# NDUFA4 (Cytochrome c oxidase subunit NDUFA4) in Equus caballus

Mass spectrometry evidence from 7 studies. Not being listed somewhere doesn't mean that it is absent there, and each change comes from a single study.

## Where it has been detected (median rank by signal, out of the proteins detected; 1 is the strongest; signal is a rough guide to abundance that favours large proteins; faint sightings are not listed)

- left atrium | no. 130 of 3100 (3 studies, 31 to 330)
- left ventricle | no. 210 of 3600 (2 studies, 100 to 320)
- right atrium | no. 270 of 3900 (2 studies, 130 to 410)
- right ventricle | no. 300 of 4600 (1 study)
- yolk sac fluid | no. 330 of 660 (1 study)
- endometrium | no. 1000 of 2000 (1 study)
- deep digital flexor tendon | no. 1700 of 3900 (1 study)
- superficial digital flexor tendon | no. 2200 of 4600 (1 study)
- common digital extensor tendon | no. 2400 of 3800 (1 study)
- myofibroblasts | no. 2200 of 3200 (1 study)

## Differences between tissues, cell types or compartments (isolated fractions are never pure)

- Equus caballus | deep digital flexor tendon vs common digital extensor tendon | 1.6-fold higher (n=19)